# COL17A1, Collagen alpha-1(XVII) chain in Homo sapiens

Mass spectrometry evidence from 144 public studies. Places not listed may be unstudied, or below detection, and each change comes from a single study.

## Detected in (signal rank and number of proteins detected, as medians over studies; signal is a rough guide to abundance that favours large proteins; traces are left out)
- skin dermal-epidermal junction: no. 39 of 920 (1 study)
- N/TERT-1 keratinocytes: no. 140 of 6900 (1 study)
- urothelial cells: no. 220 of 7500 (1 study)
- urothelial cells (Homo sapiens with BK polyomavirus): no. 260 of 7500 (1 study)
- OKF6/TERT1 cells: no. 200 of 4100 (1 study)
- amnion: no. 160 of 2100 (1 study)
- SCC-25 cells: no. 210 of 3300 (1 study)
- pancreatic stroma: no. 200 of 2000 (1 study)
- skin tumor: no. 440 of 6500 (1 study)
- epidermal keratinocytes: no. 310 of 2900 (3 studies, 120 to 470)
- HGEK-16 gingival keratinocytes: no. 370 of 3100 (1 study)
- keratinocytes: no. 460 of 4100 (6 studies, 250 to 1100)
- VM-Cub-1 cells: no. 370 of 2400 (1 study)
- HBEC3-KT cells: no. 520 of 4600 (1 study)
- epidermis: no. 320 of 1700 (4 studies, 95 to 1100)
- HGEK-16 gingival keratinocytes (Homo sapiens with Aggregatibacter actinomycetemcomitans): no. 480 of 3300 (1 study)
- HGEK-16 gingival keratinocytes (Homo sapiens with Aggregatibacter aphrophilus): no. 480 of 3300 (1 study)
- HGEK-16 gingival keratinocytes (Homo sapiens with Aggregatibacter aphrophilus with Aggregatibacter actinomycetemcomitans): no. 510 of 3300 (1 study)
- HSC-6 cells: no. 510 of 3200 (1 study)
- CuFi-5 cells: no. 580 of 3700 (1 study)
- bronchial epithelial cells: no. 620 of 3700 (3 studies, 150 to 890)
- skin: no. 610 of 3200 (10 studies, middle half 430 to 820)
- HBLAK cells: no. 540 of 2400 (1 study)
- outer foreskin: no. 270 of 600 (1 study)
- HPDE cells: no. 560 of 2500 (1 study)
- oral squamous cell carcinoma: no. 760 of 4600 (1 study)
- pancreatic ductal adenocarcinoma cells: no. 430 of 1400 (1 study)
- bronchial epithelial cells (Homo sapiens with Severe acute respiratory syndrome-related coronavirus): no. 860 of 5400 (1 study)
- bronchial epithelial cells (Homo sapiens with Severe acute respiratory syndrome coronavirus 2): no. 860 of 5400 (1 study)
- N/TERT keratinocytes: no. 860 of 4700 (1 study)
- SCC61 cells: no. 730 of 3300 (1 study)
- inner foreskin: no. 330 of 580 (1 study)
- HaCaT cells: no. 1100 of 5800 (5 studies, 860 to 3100)
- MCF10A cells: no. 1200 of 6300 (7 studies, 590 to 2500)
- SCaBER cells: no. 1100 of 5400 (1 study)
- alveolar type 2 epithelial cells: no. 790 of 2600 (1 study)
- HaCaT cells (Homo sapiens with Human alphaherpesvirus 1): no. 1200 of 5800 (1 study)
- intracellular in epithelial cells (Pseudomonas aeruginosa with Homo sapiens): no. 1000 of 4200 (1 study)
- head and neck squamous cell carcinoma tumor: no. 1600 of 9200 (1 study)
- intestinal organoid monolayers (Homo sapiens with microbial community): no. 1300 of 6300 (1 study)
- craniopharyngioma: no. 1000 of 3600 (1 study)
- epidermis of skin equivalent: no. 1100 of 3700 (1 study)
- limbal epithelial stem cells: no. 1200 of 4100 (1 study)
- SQ20B cells: no. 1100 of 3200 (1 study)
- gingival epithelial cells: no. 690 of 1100 (1 study)
- mammary epithelial and breast cancer cell lines: no. 1400 of 4300 (1 study)
- organotypic epidermis: no. 1700 of 6700 (1 study)
- cultured breast cell line: no. 1800 of 6900 (1 study)
- breast: no. 1500 of 4200 (2 studies, 680 to 2300)
- HPAF-II cells: no. 1400 of 3800 (2 studies, 1400 to 1500)
- gingiva: no. 900 of 1400 (1 study)
- oral squamous cell carcinoma tissue: no. 1000 of 1700 (1 study)
- BxPC-3 cells: no. 1400 of 3300 (3 studies, 670 to 1400)
- AsPC-1 cells: no. 1600 of 4000 (3 studies, 840 to 1800)
- GP2d cells: no. 2000 of 6200 (1 study)
- esophagus: no. 1800 of 4600 (4 studies, 840 to 2700)
- A431 cells: no. 2400 of 8000 (2 studies, 2300 to 2400)
- urine: no. 1300 of 2500 (2 studies, 1300 to 1400)
- MKN45 cells: no. 1300 of 2400 (1 study)
- tumor interstitial fluid: no. 1400 of 2200 (1 study)
- intestinal epithelial cell monolayers: no. 2200 of 5500 (1 study)
- skin organoid epidermis: no. 2600 of 7100 (1 study)
- SW1990 cells: no. 2600 of 7000 (1 study)
- pancreatic cancer cell lines: no. 1800 of 3500 (1 study)
- SCC13 cells: no. 2100 of 4400 (1 study)
- amniotic fluid cells: no. 1500 of 2200 (2 studies, 1000 to 1900)
- renal proximal tubular epithelial cells: no. 2700 of 7500 (1 study)
- colon goblet cells: no. 2700 of 6800 (1 study)
- KM12 cells: no. 2700 of 6700 (1 study)
- colon organoids: no. 2500 of 5400 (2 studies, 1700 to 3200)
- metastatic pancreatic ductal adenocarcinoma tumor: no. 2800 of 7000 (1 study)
- Hs 766T cells: no. 1800 of 2700 (1 study)
- skin fibroblasts: no. 2300 of 4100 (1 study)
- patient-derived tumoroids: no. 2900 of 6600 (1 study)
- transplanted colon organoids: no. 3000 of 6700 (1 study)
- enteroids: no. 3100 of 6300 (1 study)
- NCI-H292 cells: no. 3100 of 6000 (1 study)
- tonsil: no. 2800 of 5000 (1 study)
- KM12C cells: no. 3400 of 6800 (1 study)
- EGI-1 cells: no. 3200 of 5800 (1 study)
- gastric cancer cell lines: no. 3800 of 7500 (1 study)
- KM12SM cells: no. 3600 of 6700 (1 study)
- THP-1 macrophages: no. 3300 of 5500 (1 study)
- LS1034 cells: no. 4000 of 7900 (1 study)
- melanoma: no. 3700 of 6100 (2 studies, 2900 to 4400)
- jejunal enteroids: no. 4100 of 6700 (1 study)
- A549-ACE2 cells (Homo sapiens with Severe acute respiratory syndrome coronavirus 2): no. 3500 of 5200 (1 study)
- SUM159PT cells: no. 3700 of 5500 (1 study)
- placenta barrier model: no. 4400 of 7000 (1 study)
- HCT116 cells: no. 4800 of 8300 (2 studies, 3000 to 6700)
- liver metastasis: no. 4500 of 7000 (1 study)
- LS180 cells: no. 6000 of 11000 (1 study)
- colorectal tumor: no. 5200 of 8000 (2 studies, 3400 to 6900)
- HT-29 cells: no. 5500 of 9100 (3 studies, 3400 to 6000)

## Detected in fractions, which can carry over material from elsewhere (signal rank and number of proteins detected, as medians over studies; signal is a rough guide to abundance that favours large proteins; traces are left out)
- N/TERT keratinocytes, cell surface: no. 25 of 2800 (1 study)
- HBEC34-KT cells, culture medium: no. 51 of 1400 (1 study)
- keratinocytes, integrin adhesion complexes: no. 61 of 1500 (1 study)
- HaCaT cells, cell surface: no. 54 of 1100 (1 study)
- N/TERT keratinocytes, culture medium: no. 94 of 740 (1 study)
- HPDE6-C7 cells, cell-derived extracellular matrix: no. 98 of 570 (1 study)
- BxPC-3 cells, culture medium: no. 230 of 2600 (1 study)
- MCF-12F cells, mitochondria: no. 220 of 2100 (1 study)
- BxPC-3 cells, extracellular vesicles (Homo sapiens with Rattus norvegicus): no. 150 of 960 (1 study)
- skin, soluble ECM extract: no. 150 of 700 (1 study)
- keratinocytes, culture medium: no. 240 of 1400 (2 studies, 200 to 280)
- pancreatic cancer cell lines, culture medium: no. 310 of 1800 (1 study)
- pancreatic cancer cell lines, cell surface: no. 550 of 3600 (1 study)
- DOK cells, migrasomes: no. 450 of 2300 (1 study)
- MDA-MB-231 cells, mitochondria: no. 440 of 2100 (1 study)
- HNSCC cell lines, culture medium: no. 560 of 3000 (1 study)
- T47D cells, mitochondria: no. 480 of 2100 (1 study)
- LS1034 cells, culture medium: no. 1700 of 5700 (1 study)

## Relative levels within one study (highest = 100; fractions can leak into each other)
- upper aerodigestive tract cancer cell lines 100, esophagus cancer cell lines 49, large intestine cancer cell lines 15, urinary tract cancer cells 11, down to skin cancer cell lines 3
- HCC1937 cells 100, HCC1187 cells 10, HCC1954 cells 9, HCC1569 cells 9, down to MCF7 cells 3
- HCC1143 cells 100, HCC38 cells 22, BT-20 cells 7, CAL-51 cells 6, down to T47D cells 3
- A431 cells 100
- colorectal cancer cell lines culture medium 100, cancer-associated fibroblasts culture medium 80, lung cancer cell lines culture medium 57, pancreatic cancer cell lines culture medium 46
- AsPC-1 cells 100, SW1990 cells 24, HPAC cells 10, MIA PaCa-2 cells 2, down to Panc 10.05 cells 1
- MCF10A cells 100, MDA-MB-231 cells 4, BT-549 cells 2

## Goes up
- differentiated cells vs stem cells [differentiated epithelial cells of human colon organoids grown in vitro vs stem cells of human colon organoids grown in vitro]: 5.1× (n=3)
- goblet cells vs stem cells [goblet cells of human colon organoids grown in vitro vs stem cells of human colon organoids grown in vitro]: 2× (n=3)
- UVA irradiation (7 days) vs unirradiated [primary normal human epidermal keratinocytes (NHEK) expanded in culture]: 1.6× (n=3)
- neoplastic parenchyma vs histologically healthy acinar parenchyma [microdissected parenchymal regions of pancreas from pancreatic ductal adenocarcinoma patients]: 5.7× (n=9)
- V8 protease (24 h) vs vehicle control [culture medium of human HaCaT keratinocytes]: 3.6× (n=5)
- PHD2 and GSTP1 double knockout vs control [human HT29 colorectal cancer cells]: quantified only in Double KO (n=3)
- 25 µM mitragynine (24 h) vs DMSO vehicle [human HT-29 colorectal adenocarcinoma cells]: 1.6× (n=5)
- 50 µM mitragynine (24 h) vs DMSO vehicle [human HT-29 colorectal adenocarcinoma cells]: 2.9× (n=5)
- passage 0 vs day 17 of differentiation [human induced pluripotent stem cells differentiated into keratinocytes in culture]: 5.5× (n=5)
- basal-out suspension culture vs Matrigel culture, both in differentiation medium for 6 days [human jejunal enteroids derived from adult stem cells]: 3.9× (n=4)
- erdafitinib-resistant vs parental [human JMSU1 bladder cancer cells]: quantified only in resistant (n=3)
- squamous cell carcinoma vs adenocarcinoma [early-stage non-small cell lung cancer tumours]: 3.1× (n=32)
- HPV8-E7 wild type vs empty vector [culture supernatant of human N/TERT keratinocytes grown on fibronectin]: 1.6× (n=6)
- 500 nM brequinar (7 days) vs DMSO [human PaTu-8902 pancreatic cancer cells]: 1.6× (n=3)
- 5 uM brequinar (7 days) vs DMSO [human PaTu-8902 pancreatic cancer cells]: 1.4× (n=3)
- hypoxia vs normoxia, both at pH 7.4 [human SW1222 colorectal cancer cells]: 3.1× (n=3)
- hypoxia vs normoxia, both at pH 6.4 [human SW1222 colorectal cancer cells]: 2.7× (n=3)
- temozolomide for 6 days vs untreated [human U251 glioblastoma cells under continuous temozolomide treatment]: 2.3× (n=5)
- temozolomide for 10 days vs untreated [human U251 glioblastoma cells under continuous temozolomide treatment]: 2.5× (n=5)
- temozolomide for 21 days vs untreated [human U251 glioblastoma cells under continuous temozolomide treatment]: 1.7× (n=5)

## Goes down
- 22Rv1 prostate cancer cells vs benign RWPE-1 cells, both in MEM [human 22Rv1 prostate cancer cells vs human RWPE-1 benign prostate epithelial cells]: quantified only in RWPE-1 MEM (n=3)
- triple-negative breast tumor vs matched adjacent non-tumor tissue [surgically resected breast tissue from patients with triple-negative breast cancer]: 7.1× (n=9)
- SARS-CoV infection vs mock, both vehicle-treated [primary normal human bronchial epithelial cells (NHBE) grown in culture]: 1.5× (n=6)
- BT-549 triple-negative breast cancer cells vs non-tumorigenic MCF-10A cells [human BT-549 breast cancer cells vs human MCF-10A breast epithelial cells]: 33× (n=9)
- embryoid bodies vs iPSCs [embryoid bodies differentiated from human hi12 iPSCs vs human hi12 induced pluripotent stem cells]: 1.8× (n=3)
- Barrett's esophagus vs normal esophagus [esophageal biopsies from humans]: 4.3× (n=5)
- gefitinib-resistant HCC827/GR vs parental HCC827 [human HCC827 lung adenocarcinoma cells]: quantified only in HCC827 parental (n=3)
- lesional vs non-lesional skin of psoriasis patients [laser-microdissected inner epidermis (excluding stratum corneum) of human skin biopsies]: 1.8× (n=8)
- large cell neuroendocrine carcinoma vs adenocarcinoma [early-stage non-small cell lung cancer tumours]: 1.3× (n=10)
- MDA-MB-231 triple-negative breast cancer cells vs non-tumorigenic MCF-10A cells [human MDA-MB-231 breast cancer cells vs human MCF-10A breast epithelial cells]: 24× (n=9)
- 2 days after wounding vs 1 day after wounding [full-thickness skin biopsies from leg wounds of healthy older adults]: 1.4× (n=14)
- 7 days after wounding vs 1 day after wounding [full-thickness skin biopsies from leg wounds of healthy older adults]: 1.6× (n=14)

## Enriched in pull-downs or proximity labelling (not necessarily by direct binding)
- CAR-BirA BioID vs control construct [streptavidin pull-downs from human 16HBE bronchial epithelial cells]: quantified only in CAR-BirA (n=4)

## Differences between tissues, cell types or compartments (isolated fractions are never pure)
- cultured fibroblasts vs cultured keratinocytes [Homo sapiens]: quantified only in keratinocytes (n=5)
- supermeres vs extracellular vesicle pellet, 2D culture [conditioned medium of human DiFi colorectal cancer cells]: quantified only in Supermere 2D (n=3)
- HT-29 cells vs iPSCs [Homo sapiens]: 6.3× higher (n=3)
- SCC-25 cells vs HSC-6 cells [Homo sapiens]: 2.9× higher (n=3)

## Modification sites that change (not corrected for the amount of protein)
- S118 phosphorylation (Q9UMD9): hypoxia and glucose deprivation vs normoxia and glucose-replete [human 5637 bladder cancer cells]: 5× higher (n=3)
- S118 phosphorylation (Q9UMD9): 10% serum (10 min) vs untreated [human HaCaT cells]: 1.5× higher (n=4)
- S148 phosphorylation (Q9UMD9): 10% serum (10 min) vs untreated [human HaCaT cells]: 3.6× lower (n=4)
- S150 phosphorylation (Q9UMD9): 10% serum (10 min) vs untreated [human HaCaT cells]: 3.6× lower (n=4)
- S172 phosphorylation (Q9UMD9): 10% serum (10 min) vs untreated [human HaCaT cells]: 3.3× lower (n=4)
- S172 and/or S174 phosphorylation (Q9UMD9): hypoxia and glucose deprivation vs normoxia and glucose-replete [human 5637 bladder cancer cells]: 2.3× higher (n=3)
- S172 and/or S174 phosphorylation (Q9UMD9): ETC-159 (56 h) vs vehicle [orthotopic xenograft tumours of human HPAF-II pancreatic cancer cells in NSG mice]: 3.2× higher (n=5)
- S174 phosphorylation (Q9UMD9): 10% serum (10 min) vs untreated [human HaCaT cells]: 5.4× lower (n=4)
- S180 phosphorylation (Q9UMD9): 10% serum (10 min) vs untreated [human HaCaT cells]: 2× lower (n=4)
- S314 phosphorylation (Q9UMD9): hypoxia and glucose deprivation vs normoxia and glucose-replete [human 5637 bladder cancer cells]: quantified only in 5637 normoxia (n=3)
- S382 phosphorylation (Q9UMD9): hypoxia and glucose deprivation vs normoxia and glucose-replete [human 5637 bladder cancer cells]: quantified only in 5637 normoxia (n=3)
- S382 phosphorylation (Q9UMD9): 10% serum (10 min) vs untreated [human HaCaT cells]: 24× higher (n=4)
- S62 phosphorylation (Q9UMD9): 10% serum (10 min) vs untreated [human HaCaT cells]: 2.3× lower (n=4)
- S76 phosphorylation (Q9UMD9): MRTX1257 (72 h) vs DMSO [human NCI-H358 lung cancer cells]: 4.6× lower (n=4)
- S79 phosphorylation (Q9UMD9): MRTX1257 (24 h) vs DMSO [human SW837 colorectal cancer cells]: 1.8× lower (n=4)
- S85 phosphorylation (Q9UMD9): 10% serum (10 min) vs untreated [human HaCaT cells]: 3.5× lower (n=4)
- S85 phosphorylation (Q9UMD9): ETC-159 (56 h) vs vehicle [orthotopic xenograft tumours of human HPAF-II pancreatic cancer cells in NSG mice]: 2.2× higher (n=5)
- S93 phosphorylation (Q9UMD9): 10% serum (10 min) vs untreated [human HaCaT cells]: 1.8× lower (n=4)
- S93 phosphorylation (Q9UMD9): ETC-159 (56 h) vs vehicle [orthotopic xenograft tumours of human HPAF-II pancreatic cancer cells in NSG mice]: 2.4× higher (n=5)
- S96 phosphorylation (Q9UMD9): 10% serum (10 min) vs untreated [human HaCaT cells]: 7.1× lower (n=4)
- T182 phosphorylation (Q9UMD9): 10% serum (10 min) vs untreated [human HaCaT cells]: 1.9× higher (n=4)